## SRL3 (Protein SRL3) in Saccharomyces cerevisiae

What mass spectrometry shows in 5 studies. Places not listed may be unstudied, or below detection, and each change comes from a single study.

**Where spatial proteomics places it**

  cytosol [yeast cells]

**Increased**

  tunicamycin (4 h) vs untreated [wild-type Saccharomyces cerevisiae cells grown in SCD medium]: quantified only in WT tunicamycin 4 h (n=4)

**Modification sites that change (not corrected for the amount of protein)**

  S127 phosphorylation (P36167): nitrogen starvation vs exponential growth, wild type [Saccharomyces cerevisiae wild-type cells grown in synthetic dextrose complete medium]: 14x lower (n=6)
  S172 phosphorylation (P36167): rapamycin for 1 h vs untreated, in npr1 deletion cells [Saccharomyces cerevisiae cells grown in synthetic dextrose complete medium]: 2.1x higher (n=3)
  S212 phosphorylation (P36167): rapamycin for 1 h vs untreated, in npr1 deletion cells [Saccharomyces cerevisiae cells grown in synthetic dextrose complete medium]: 1.8x higher (n=3)
  S212 phosphorylation (P36167): starvation vs exponential growth [Saccharomyces cerevisiae BY4741 cells]: quantified only in Exponential (n=2)
  S224 phosphorylation (P36167): rapamycin for 1 h vs untreated, in npr1 deletion cells [Saccharomyces cerevisiae cells grown in synthetic dextrose complete medium]: 2.3x higher (n=3)
  T14 phosphorylation (P36167): rapamycin for 1 h vs untreated, in npr1 deletion cells [Saccharomyces cerevisiae cells grown in synthetic dextrose complete medium]: 2.4x higher (n=3)
  T14 phosphorylation (P36167): nitrogen starvation vs exponential growth, wild type [Saccharomyces cerevisiae wild-type cells grown in synthetic dextrose complete medium]: 4.6x lower (n=6)
  T40 phosphorylation (P36167): nitrogen starvation vs exponential growth, wild type [Saccharomyces cerevisiae wild-type cells grown in synthetic dextrose complete medium]: 2x lower (n=6)
  T5 phosphorylation (P36167): rapamycin for 1 h vs untreated, in npr1 deletion cells [Saccharomyces cerevisiae cells grown in synthetic dextrose complete medium]: 1.6x lower (n=3)